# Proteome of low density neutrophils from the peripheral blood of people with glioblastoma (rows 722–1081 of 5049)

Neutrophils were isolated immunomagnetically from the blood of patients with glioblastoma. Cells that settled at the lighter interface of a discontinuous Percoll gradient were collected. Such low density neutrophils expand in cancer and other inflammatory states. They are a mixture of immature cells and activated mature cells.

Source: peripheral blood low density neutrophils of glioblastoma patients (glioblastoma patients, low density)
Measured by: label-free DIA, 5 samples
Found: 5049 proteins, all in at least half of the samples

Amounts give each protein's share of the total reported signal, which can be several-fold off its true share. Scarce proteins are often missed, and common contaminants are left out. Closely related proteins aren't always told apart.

Cell cycle control protein 50A (TMEM30A); 130 ppm
Plexin-C1 (PLXNC1); 130 ppm
Elongation factor 1-beta (EEF1B2); 130 ppm
Small ribosomal subunit protein uS13 (RPS18); 130 ppm
Ras-related protein Rab-18 (RAB18); 130 ppm
Matrix metalloproteinase-25 (MMP25); 130 ppm
HLA class I histocompatibility antigen, C alpha chain (HLA-C); 130 ppm
26S proteasome non-ATPase regulatory subunit 12 (PSMD12); 130 ppm
Aldo-keto reductase family 1 member A1 (AKR1A1); 130 ppm
Aflatoxin B1 aldehyde reductase member 2 (AKR7A2); 130 ppm
Inosine-5'-monophosphate dehydrogenase 1 (IMPDH1); 130 ppm
Spliceosome RNA helicase DDX39B (DDX39B); 130 ppm
Dual specificity mitogen-activated protein kinase kinase 3 (MAP2K3); 130 ppm
Thromboxane-A synthase (TBXAS1); 130 ppm
Small nuclear ribonucleoprotein E (SNRPE); 130 ppm
Twinfilin-2 (TWF2); 130 ppm
Protein SET (SET); 130 ppm
Peroxiredoxin-1 (PRDX1); 130 ppm
GEM-interacting protein (GMIP); 130 ppm
Integrin alpha-L (ITGAL); 130 ppm
26S proteasome regulatory subunit 4 (PSMC1); 130 ppm
AP-3 complex subunit beta-1 (AP3B1); 130 ppm
Trifunctional purine biosynthetic protein adenosine-3 (GART); 130 ppm
Eukaryotic translation initiation factor 3 subunit B (EIF3B); 130 ppm
Small ribosomal subunit protein uS15 (RPS13); 130 ppm
Heterogeneous nuclear ribonucleoprotein F (HNRNPF); 130 ppm
Splicing factor 3B subunit 1 (SF3B1); 130 ppm
Glutaminyl-peptide cyclotransferase (QPCT); 130 ppm
RNA-binding protein FUS (FUS); 130 ppm
Serine/threonine-protein kinase PAK 2 (PAK2); 130 ppm
DNA topoisomerase 1 (TOP1); 130 ppm
E3 ubiquitin-protein ligase CBL (CBL); 130 ppm
Mannosyl-oligosaccharide glucosidase (MOGS); 130 ppm
Synaptojanin-1 (SYNJ1); 130 ppm
Ribonuclease T2 (RNASET2); 130 ppm
Lysosomal alpha-mannosidase (MAN2B1); 130 ppm
Large ribosomal subunit protein eL6 (RPL6); 130 ppm
Ribose-phosphate pyrophosphokinase 1 (PRPS1); 130 ppm
26S proteasome regulatory subunit 10B (PSMC6); 130 ppm
Ran GTPase-activating protein 1 (RANGAP1); 120 ppm
Properdin (CFP); 120 ppm
Ras-related protein Rab-1A (RAB1A); 120 ppm
Protein transport protein Sec31A (SEC31A); 120 ppm
Aspartate aminotransferase, mitochondrial (GOT2); 120 ppm
14-3-3 protein gamma (YWHAG); 120 ppm
Ribosomal protein S6 kinase alpha-1 (RPS6KA1); 120 ppm
Heterogeneous nuclear ribonucleoprotein R (HNRNPR); 120 ppm
Eukaryotic initiation factor 4A-III (EIF4A3); 120 ppm
Large ribosomal subunit protein eL18 (RPL18); 120 ppm
Oxidized low-density lipoprotein receptor 1 (OLR1); 120 ppm
Cyclin-G-associated kinase (GAK); 120 ppm
Signal recognition particle 9 kDa protein (SRP9); 120 ppm
Ribosyldihydronicotinamide dehydrogenase [quinone] (NQO2); 120 ppm
Small ribosomal subunit protein uS8 (RPS15A); 120 ppm
T-complex protein 1 subunit epsilon (CCT5); 120 ppm
Adhesion G protein-coupled receptor G3 (ADGRG3); 120 ppm
Sterol carrier protein 2 (SCP2); 120 ppm
BH3-interacting domain death agonist (BID); 120 ppm
E3 SUMO-protein ligase RanBP2 (RANBP2); 120 ppm
Synaptophysin-like protein 1 (SYPL1); 120 ppm
Dihydropyrimidine dehydrogenase [NADP(+)] (DPYD); 120 ppm
Dedicator of cytokinesis protein 5 (DOCK5); 120 ppm
N-myc-interactor (NMI); 120 ppm
Histidine--tRNA ligase, cytoplasmic (HARS1); 120 ppm
Glyoxalase domain-containing protein 4 (GLOD4); 120 ppm
ATP synthase peripheral stalk subunit d, mitochondrial (ATP5PD); 120 ppm
Dynactin subunit 2 (DCTN2); 120 ppm
E3 ubiquitin-protein ligase RNF213 (RNF213); 120 ppm
Xaa-Pro dipeptidase (PEPD); 120 ppm
Nuclear pore complex protein Nup93 (NUP93); 120 ppm
Leukocyte immunoglobulin-like receptor subfamily B member 2 (LILRB2); 120 ppm
Ribose-5-phosphate isomerase (RPIA); 120 ppm
Eukaryotic translation initiation factor 3 subunit C (EIF3C); 120 ppm
NADPH--cytochrome P450 reductase (POR); 120 ppm
Transmembrane emp24 domain-containing protein 10 (TMED10); 120 ppm
Serine-threonine kinase receptor-associated protein (STRAP); 120 ppm
Inositol monophosphatase 1 (IMPA1); 120 ppm
Splicing factor U2AF 65 kDa subunit (U2AF2); 120 ppm
Protein RCC2 (RCC2); 120 ppm
Signal transducer and activator of transcription 1-alpha/beta (STAT1); 120 ppm
Eukaryotic translation initiation factor 4 gamma 2 (EIF4G2); 120 ppm
Beta-mannosidase (MANBA); 120 ppm
Sialic acid-binding Ig-like lectin 14 (SIGLEC14); 110 ppm
Histone-binding protein RBBP4 (RBBP4); 110 ppm
Proline-serine-threonine phosphatase-interacting protein 1 (PSTPIP1); 110 ppm
Ras-related protein Rab-22A (RAB22A); 110 ppm
Obg-like ATPase 1 (OLA1); 110 ppm
Heme-binding protein 2 (HEBP2); 110 ppm
Cytosol aminopeptidase (LAP3); 110 ppm
Probable ATP-dependent RNA helicase DDX5 (DDX5); 110 ppm
AP-2 complex subunit mu (AP2M1); 110 ppm
Small ribosomal subunit protein uS5 (RPS2); 110 ppm
Superoxide dismutase [Cu-Zn] (SOD1); 110 ppm
Ras association domain-containing protein 2 (RASSF2); 110 ppm
Signal transducer and activator of transcription 5A (STAT5A); 110 ppm
Leucine-rich repeat flightless-interacting protein 1 (LRRFIP1); 110 ppm
Ran-specific GTPase-activating protein (RANBP1); 110 ppm
Nuclear factor NF-kappa-B p105 subunit (NFKB1); 110 ppm
Unconventional myosin-IXb (MYO9B); 110 ppm
Immunoglobulin superfamily member 2 (CD101); 110 ppm
AP-3 complex subunit delta-1 (AP3D1); 110 ppm
Matrin-3 (MATR3); 110 ppm
10 kDa heat shock protein, mitochondrial (HSPE1); 110 ppm
Xaa-Pro aminopeptidase 1 (XPNPEP1); 110 ppm
Proteasome subunit alpha type-3 (PSMA3); 110 ppm
Arf-GAP with coiled-coil, ANK repeat and PH domain-containing protein 2 (ACAP2); 110 ppm
RNA-splicing ligase RtcB homolog (RTCB); 110 ppm
Transmembrane protein 43 (TMEM43); 110 ppm
Calpain small subunit 1 (CAPNS1); 110 ppm
Caspase-1 (CASP1); 110 ppm
Small ubiquitin-related modifier 3 (SUMO3); 110 ppm
Echinoderm microtubule-associated protein-like 2 (EML2); 110 ppm
Protein phosphatase 1 regulatory subunit 7 (PPP1R7); 110 ppm
B-cell receptor-associated protein 31 (BCAP31); 110 ppm
Calpastatin (CAST); 110 ppm
Nuclear pore membrane glycoprotein 210 (NUP210); 110 ppm
AMP deaminase 2 (AMPD2); 110 ppm
Adipose-secreted signaling protein (ADISSP); 110 ppm
Sorting nexin-1 (SNX1); 110 ppm
Pleckstrin homology domain-containing family O member 2 (PLEKHO2); 110 ppm
E3 ubiquitin/ISG15 ligase TRIM25 (TRIM25); 110 ppm
Ras-related protein Rap-1A (RAP1A); 110 ppm
Ubiquitin carboxyl-terminal hydrolase 7 (USP7); 110 ppm
Large ribosomal subunit protein uL23 (RPL23A); 110 ppm
V-type proton ATPase 116 kDa subunit a 1 (ATP6V0A1); 110 ppm
Ubiquitin-conjugating enzyme E2 K (UBE2K); 110 ppm
Chondroitin sulfate N-acetylgalactosaminyltransferase 2 (CSGALNACT2); 110 ppm
Cytoskeleton-associated protein 5 (CKAP5); 110 ppm
Ras-related protein Rap-2c (RAP2C); 110 ppm
Flap endonuclease 1 (FEN1); 110 ppm
RAS guanyl-releasing protein 2 (RASGRP2); 110 ppm
Apolipoprotein A-I (APOA1); 110 ppm
Myristoylated alanine-rich C-kinase substrate (MARCKS); 110 ppm
Thioredoxin-like protein 1 (TXNL1); 110 ppm
Small nuclear ribonucleoprotein Sm D3 (SNRPD3); 110 ppm
V-type proton ATPase subunit C 1 (ATP6V1C1); 110 ppm
Rab11 family-interacting protein 1 (RAB11FIP1); 110 ppm
Programmed cell death protein 10 (PDCD10); 110 ppm
Lupus La protein (SSB); 110 ppm
Eukaryotic translation initiation factor 2 subunit 3 (EIF2S3); 110 ppm
Large ribosomal subunit protein uL3 (RPL3); 110 ppm
Ubiquitin carboxyl-terminal hydrolase 14 (USP14); 110 ppm
Cytochrome c oxidase subunit 4 isoform 1, mitochondrial (COX4I1); 100 ppm
Rho-associated protein kinase 2 (ROCK2); 100 ppm
Arf-GAP with SH3 domain, ANK repeat and PH domain-containing protein 1 (ASAP1); 100 ppm
Glutathione synthetase (GSS); 100 ppm
Delta-1-pyrroline-5-carboxylate dehydrogenase, mitochondrial (ALDH4A1); 100 ppm
Serine/threonine-protein kinase TBK1 (TBK1); 100 ppm
AP-2 complex subunit beta (AP2B1); 100 ppm
Persulfide dioxygenase ETHE1, mitochondrial (ETHE1); 100 ppm
Protein mono-ADP-ribosyltransferase PARP4 (PARP4); 100 ppm
4-trimethylaminobutyraldehyde dehydrogenase (ALDH9A1); 100 ppm
Disintegrin and metalloproteinase domain-containing protein 8 (ADAM8); 100 ppm
Tumor protein D54 (TPD52L2); 100 ppm
Far upstream element-binding protein 2 (KHSRP); 100 ppm
Proteasome subunit beta type-3 (PSMB3); 100 ppm
Heterogeneous nuclear ribonucleoprotein H2 (HNRNPH2); 100 ppm
Small nuclear ribonucleoprotein Sm D2 (SNRPD2); 100 ppm
Phosphatidylinositol 4,5-bisphosphate 3-kinase catalytic subunit gamma isoform (PIK3CG); 100 ppm
Ras GTPase-activating protein 1 (RASA1); 100 ppm
Scaffold protein ILK (ILK); 100 ppm
AP-2 complex subunit alpha-2 (AP2A2); 100 ppm
Signal peptide peptidase (HM13); 100 ppm
Alpha-1-antichymotrypsin (SERPINA3); 100 ppm
Stromal membrane-associated protein 2 (SMAP2); 100 ppm
Peptidyl-prolyl cis-trans isomerase FKBP2 (FKBP2); 100 ppm
Serine/threonine-protein kinase N1 (PKN1); 100 ppm
Glyoxylate reductase/hydroxypyruvate reductase (GRHPR); 100 ppm
26S proteasome non-ATPase regulatory subunit 9 (PSMD9); 100 ppm
26S proteasome regulatory subunit 8 (PSMC5); 100 ppm
Rho guanine nucleotide exchange factor 2 (ARHGEF2); 100 ppm
Vacuolar protein sorting-associated protein 29 (VPS29); 100 ppm
Cytoskeleton-associated protein 4 (CKAP4); 100 ppm
H/ACA ribonucleoprotein complex subunit DKC1 (DKC1); 100 ppm
Proteasome subunit alpha type-5 (PSMA5); 100 ppm
Ras-related protein Rab-32 (RAB32); 100 ppm
Vesicle-associated membrane protein-associated protein A (VAPA); 99 ppm
Argininosuccinate lyase (ASL); 99 ppm
Protein transport protein Sec23A (SEC23A); 99 ppm
Transportin-1 (TNPO1); 99 ppm
Inositol hexakisphosphate and diphosphoinositol-pentakisphosphate kinase 2 (PPIP5K2); 98 ppm
Importin-5 (IPO5); 98 ppm
Gamma-adducin (ADD3); 98 ppm
ADP-ribosylation factor 4 (ARF4); 98 ppm
RUN and FYVE domain-containing protein 1 (RUFY1); 98 ppm
Serine protease 57 (PRSS57); 98 ppm
Leukotriene B4 receptor 1 (LTB4R); 97 ppm
Testin (TES); 97 ppm
Glucosamine-6-phosphate deaminase 1 (GNPDA1); 97 ppm
Host cell factor 1 (HCFC1); 97 ppm
2-oxoglutarate dehydrogenase complex component E1 (OGDH); 97 ppm
Cullin-3 (CUL3); 97 ppm
BTB/POZ domain-containing protein KCTD12 (KCTD12); 97 ppm
Signal-induced proliferation-associated protein 1 (SIPA1); 97 ppm
E3 ubiquitin-protein ligase TRIM21 (TRIM21); 96 ppm
Serine/threonine-protein kinase Nek9 (NEK9); 96 ppm
Myeloid-derived growth factor (MYDGF); 96 ppm
Tyrosine-protein phosphatase non-receptor type 1 (PTPN1); 96 ppm
Extended synaptotagmin-2 (ESYT2); 96 ppm
Phosphatidylinositol 4,5-bisphosphate 3-kinase catalytic subunit delta isoform (PIK3CD); 96 ppm
Eukaryotic translation initiation factor 6 (EIF6); 96 ppm
Dolichyl-diphosphooligosaccharide--protein glycosyltransferase subunit STT3B (STT3B); 96 ppm
Ubiquitin-protein ligase E3C (UBE3C); 96 ppm
Tudor domain-containing protein 6 (TDRD6); 96 ppm, detected in 3 of 5
NADH-ubiquinone oxidoreductase 75 kDa subunit, mitochondrial (NDUFS1); 95 ppm
Cysteine--tRNA ligase, cytoplasmic (CARS1); 95 ppm
Galectin-3 (LGALS3); 95 ppm
Supervillin (SVIL); 95 ppm
NEDD8-conjugating enzyme Ubc12 (UBE2M); 95 ppm
Guanine nucleotide-binding protein G(s) subunit alpha isoforms short (GNAS); 94 ppm
Bleomycin hydrolase (BLMH); 94 ppm
SUMO-conjugating enzyme UBC9 (UBE2I); 94 ppm
Epoxide hydrolase 1 (EPHX1); 94 ppm
Lysosomal protective protein (CTSA); 94 ppm
Guanine nucleotide-binding protein G(I)/G(S)/G(T) subunit beta-1 (GNB1); 94 ppm
Vacuolar protein sorting-associated protein 16 homolog (VPS16); 93 ppm
Alkyldihydroxyacetonephosphate synthase, peroxisomal (AGPS); 93 ppm
Exportin-7 (XPO7); 93 ppm
Synaptogyrin-2 (SYNGR2); 93 ppm
DnaJ homolog subfamily B member 11 (DNAJB11); 93 ppm
Non-selective voltage-gated ion channel VDAC3 (VDAC3); 93 ppm
Cytochrome c oxidase subunit 2 (MT-CO2); 93 ppm
Nicastrin (NCSTN); 92 ppm
Adhesion G protein-coupled receptor E5 (ADGRE5); 92 ppm
Glycine--tRNA ligase (GARS1); 92 ppm
Stimulator of interferon genes protein (STING1); 92 ppm
Translationally-controlled tumor protein (TPT1); 92 ppm
Eukaryotic translation initiation factor 5 (EIF5); 92 ppm
NSFL1 cofactor p47 (NSFL1C); 92 ppm
Phosphatidylinositol 4-kinase alpha (PI4KA); 92 ppm
Surfeit locus protein 4 (SURF4); 91 ppm
Serine/threonine-protein kinase OSR1 (OXSR1); 91 ppm
Glutathione peroxidase 1 (GPX1); 91 ppm
Protein THEMIS2 (THEMIS2); 91 ppm
Cytochrome b-c1 complex subunit 2, mitochondrial (UQCRC2); 91 ppm
Cohesin subunit SA-2 (STAG2); 91 ppm
Eukaryotic translation initiation factor 3 subunit I (EIF3I); 91 ppm
Gamma-parvin (PARVG); 91 ppm
ATP-binding cassette sub-family A member 13 (ABCA13); 90 ppm
Apoptosis regulator BAX (BAX); 90 ppm
Lactoylglutathione lyase (GLO1); 90 ppm
RNA-binding protein EWS (EWSR1); 90 ppm
Cytokine receptor-like factor 3 (CRLF3); 90 ppm
ATP synthase F(0) complex subunit f, mitochondrial (ATP5MF); 90 ppm
Hexokinase-2 (HK2); 90 ppm
Proteasome subunit beta type-4 (PSMB4); 90 ppm
GTPase NRas (NRAS); 90 ppm
Farnesyl pyrophosphate synthase (FDPS); 90 ppm
Large ribosomal subunit protein eL22 (RPL22); 90 ppm
Ras suppressor protein 1 (RSU1); 89 ppm
N-acetylgalactosamine-6-sulfatase (GALNS); 89 ppm
FK506-binding protein 15 (FKBP15); 89 ppm
Diacylglycerol kinase alpha (DGKA); 89 ppm
Ribosomal protein S6 kinase alpha-3 (RPS6KA3); 89 ppm
Serine/threonine-protein kinase VRK1 (VRK1); 89 ppm
Signal peptidase complex subunit 2 (SPCS2); 89 ppm
Large ribosomal subunit protein uL18 (RPL5); 89 ppm
Negative elongation factor A (NELFA); 89 ppm
SWI/SNF-related matrix-associated actin-dependent regulator of chromatin subfamily A member 5 (SMARCA5); 89 ppm
C-type lectin domain family 12 member A (CLEC12A); 88 ppm
Sorcin (SRI); 88 ppm
Large ribosomal subunit protein uL11 (RPL12); 88 ppm
Flavin reductase (NADPH) (BLVRB); 88 ppm
Electron transfer flavoprotein subunit alpha, mitochondrial (ETFA); 88 ppm
Mitochondrial 2-oxoglutarate/malate carrier protein (SLC25A11); 88 ppm
Probable ATP-dependent RNA helicase DDX46 (DDX46); 88 ppm
Zinc finger ZZ-type and EF-hand domain-containing protein 1 (ZZEF1); 87 ppm
Medium-chain specific acyl-CoA dehydrogenase, mitochondrial (ACADM); 87 ppm
Signal peptidase complex catalytic subunit SEC11A (SEC11A); 87 ppm
V-type proton ATPase subunit d 1 (ATP6V0D1); 87 ppm
Mitogen-activated protein kinase 3 (MAPK3); 87 ppm
Insulin-degrading enzyme (IDE); 86 ppm
Leukocyte surface antigen CD53 (CD53); 86 ppm
Fatty acid CoA ligase Acsl3 (ACSL3); 86 ppm
Interferon-induced, double-stranded RNA-activated protein kinase (EIF2AK2); 86 ppm
Pyrin (MEFV); 86 ppm
WASH complex subunit 5 (WASHC5); 85 ppm
G protein-coupled receptor kinase 6 (GRK6); 85 ppm
Thyroid hormone receptor-associated protein 3 (THRAP3); 85 ppm
Inorganic pyrophosphatase (PPA1); 85 ppm
UV excision repair protein RAD23 homolog B (RAD23B); 85 ppm
Microsomal glutathione S-transferase 1 (MGST1); 85 ppm
Long-chain fatty acid transport protein 3 (SLC27A3); 84 ppm
26S proteasome non-ATPase regulatory subunit 7 (PSMD7); 84 ppm
Programmed cell death protein 6 (PDCD6); 84 ppm
Anoctamin-10 (ANO10); 84 ppm
Transmembrane emp24 domain-containing protein 9 (TMED9); 84 ppm
Paxillin (PXN); 84 ppm
Histone-binding protein RBBP7 (RBBP7); 84 ppm
Replication protein A 70 kDa DNA-binding subunit (RPA1); 84 ppm
rRNA 2'-O-methyltransferase fibrillarin (FBL); 83 ppm
Protein DOP1B (DOP1B); 83 ppm
Septin-11 (SEPTIN11); 83 ppm
Acyl-protein thioesterase 1 (LYPLA1); 83 ppm
Adenosine 5'-monophosphoramidase HINT1 (HINT1); 83 ppm
Nesprin-3 (SYNE3); 82 ppm
Small ribosomal subunit protein eS7 (RPS7); 82 ppm
Apoptosis-inducing factor 1, mitochondrial (AIFM1); 82 ppm
Glutamine-dependent NAD(+) synthetase (NADSYN1); 82 ppm
Large ribosomal subunit protein uL24 (RPL26); 82 ppm
Ubiquitin carboxyl-terminal hydrolase 15 (USP15); 82 ppm
Succinate--CoA ligase [GDP-forming] subunit beta, mitochondrial (SUCLG2); 82 ppm
Rho family-interacting cell polarization regulator 2 (RIPOR2); 81 ppm
Large ribosomal subunit protein uL13 (RPL13A); 81 ppm
Guanine nucleotide-binding protein subunit alpha-13 (GNA13); 81 ppm
Carbonyl reductase [NADPH] 1 (CBR1); 81 ppm
Alpha-adducin (ADD1); 81 ppm
Protein NipSnap homolog 3A (NIPSNAP3A); 81 ppm
Phosphatidylinositol 3-kinase regulatory subunit alpha (PIK3R1); 81 ppm
Echinoderm microtubule-associated protein-like 4 (EML4); 81 ppm
Prosaposin (PSAP); 81 ppm
Glycerol-3-phosphate dehydrogenase 1-like protein (GPD1L); 81 ppm
S-phase kinase-associated protein 1 (SKP1); 80 ppm
Probable E3 ubiquitin-protein ligase HERC4 (HERC4); 80 ppm
ATP synthase F(1) complex subunit gamma, mitochondrial (ATP5F1C); 80 ppm
MICOS complex subunit MIC60 (IMMT); 80 ppm
Clathrin light chain A (CLTA); 80 ppm
Phosphatidylinositol-binding clathrin assembly protein (PICALM); 80 ppm
FACT complex subunit SPT16 (SUPT16H); 80 ppm
Peptidyl-prolyl cis-trans isomerase FKBP3 (FKBP3); 80 ppm
Di-N-acetylchitobiase (CTBS); 80 ppm
3-hydroxyacyl-CoA dehydrogenase type-2 (HSD17B10); 80 ppm
Cytokine-like nuclear factor N-PAC (GLYR1); 80 ppm
Phospholipid-transporting ATPase IH (ATP11A); 79 ppm
Fibrinogen beta chain (FGB); 79 ppm
Saccharopine dehydrogenase-like oxidoreductase (SCCPDH); 79 ppm
Long-chain-fatty-acid--CoA ligase 4 (ACSL4); 79 ppm
Double-stranded RNA-specific adenosine deaminase (ADAR); 79 ppm
Thioredoxin-related transmembrane protein 4 (TMX4); 79 ppm
Septin-6 (SEPTIN6); 79 ppm
Stromal interaction molecule 1 (STIM1); 79 ppm
Kelch repeat and BTB domain-containing protein 11 (KBTBD11); 79 ppm
Antigen peptide transporter 1 (TAP1); 79 ppm
DnaJ homolog subfamily C member 3 (DNAJC3); 79 ppm
Protein Hook homolog 3 (HOOK3); 79 ppm
Small ribosomal subunit protein uS11 (RPS14); 78 ppm
Protein mago nashi homolog (MAGOH/MAGOHB); 78 ppm
Carabin (TBC1D10C); 78 ppm
Receptor-type tyrosine-protein phosphatase epsilon (PTPRE); 78 ppm
26S proteasome non-ATPase regulatory subunit 11 (PSMD11); 78 ppm
Alanine--tRNA ligase, cytoplasmic (AARS1); 78 ppm
Coiled-coil domain-containing protein 93 (CCDC93); 77 ppm
Atlastin-3 (ATL3); 77 ppm
26S proteasome regulatory subunit 6B (PSMC4); 77 ppm
Ubiquitin recognition factor in ER-associated degradation protein 1 (UFD1); 77 ppm
PDZ and LIM domain protein 7 (PDLIM7); 77 ppm
Protein ERGIC-53 (LMAN1); 77 ppm
Succinate dehydrogenase [ubiquinone] flavoprotein subunit, mitochondrial (SDHA); 77 ppm
Calcium/calmodulin-dependent protein kinase kinase 2 (CAMKK2); 77 ppm
Serine/threonine-protein kinase TAO3 (TAOK3); 77 ppm
Cell cycle and apoptosis regulator protein 2 (CCAR2); 77 ppm
CAP-Gly domain-containing linker protein 1 (CLIP1); 77 ppm
Homeobox protein cut-like 1 (CUX1); 76 ppm
Unconventional myosin-Va (MYO5A); 76 ppm
DnaJ homolog subfamily C member 9 (DNAJC9); 76 ppm
Small ribosomal subunit protein uS2 (RPSA); 76 ppm
Regulator of nonsense transcripts 1 (UPF1); 76 ppm
Heterogeneous nuclear ribonucleoprotein A/B (HNRNPAB); 76 ppm
BRISC and BRCA1-A complex member 1 (BABAM1); 76 ppm
Thioredoxin-related transmembrane protein 1 (TMX1); 76 ppm